# LOC100912534 (DNA-directed RNA polymerases I, II, and III subunit RPABC3) in Rattus norvegicus

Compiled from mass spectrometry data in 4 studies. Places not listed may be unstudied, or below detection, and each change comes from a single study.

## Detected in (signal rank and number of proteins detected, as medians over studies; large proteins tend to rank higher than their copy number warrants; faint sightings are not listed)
- heart primordium	rank 1200 of 7200 (1 study)
- primitive heart tube	rank 1700 of 7100 (1 study)
- PC12 cells	rank 2000 of 3600 (1 study)
- neurointermediate lobe of pituitary	rank 3800 of 7000 (1 study)

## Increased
- 7-day myotubes vs undifferentiated myoblasts, in membrane-enriched fraction of rat L6 myoblast cell line differentiated into myotubes: 1.4x (n=3)